Title: Chlamydomonas reinhardtii LHCSR3.2 (Stress-related chlorophyll a/b binding protein 3___(1 of 3) K08907 - light-harvesting complex I chlorophyll a/b binding protein 1 (LHCA1))

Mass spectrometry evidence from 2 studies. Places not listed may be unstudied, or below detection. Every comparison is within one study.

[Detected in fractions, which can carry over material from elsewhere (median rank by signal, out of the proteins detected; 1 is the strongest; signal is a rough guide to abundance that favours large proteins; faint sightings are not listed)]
• chloroplasts, thylakoid membranes	rank 13 of 380 (1 study)
• chloroplasts, low-density membrane	rank 25 of 210 (1 study)

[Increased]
• Chlamydomonas reinhardtii cells grown photoautotrophically in TP medium (strains CC-124, CC-125 and CC-4375 IFT46::YFP); high light for 24 h vs normal light: 2.6× (n=12)

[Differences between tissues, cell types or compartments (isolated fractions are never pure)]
• chloroplast membrane fractions from Chlamydomonas reinhardtii cells; low-density membrane vs thylakoid membrane: 15× lower (n=2)

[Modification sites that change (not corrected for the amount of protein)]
• S26 phosphorylation (Cre08.g367400.t1.1): Chlamydomonas reinhardtii cells grown photoautotrophically in TP medium (strains CC-124, CC-125 and CC-4375 IFT46::YFP); high light for 24 h vs normal light: 4× higher (n=12)
• S28 phosphorylation (Cre08.g367400.t1.1): Chlamydomonas reinhardtii cells grown photoautotrophically in TP medium (strains CC-124, CC-125 and CC-4375 IFT46::YFP); high light for 24 h vs normal light: 5.3× higher (n=12)
• T32 phosphorylation (Cre08.g367400.t1.1): Chlamydomonas reinhardtii cells grown photoautotrophically in TP medium (strains CC-124, CC-125 and CC-4375 IFT46::YFP); high light for 24 h vs normal light: 6.3× higher (n=12)
• T33 phosphorylation (Cre08.g367400.t1.1): Chlamydomonas reinhardtii cells grown photoautotrophically in TP medium (strains CC-124, CC-125 and CC-4375 IFT46::YFP); high light for 24 h vs normal light: 6.4× higher (n=12)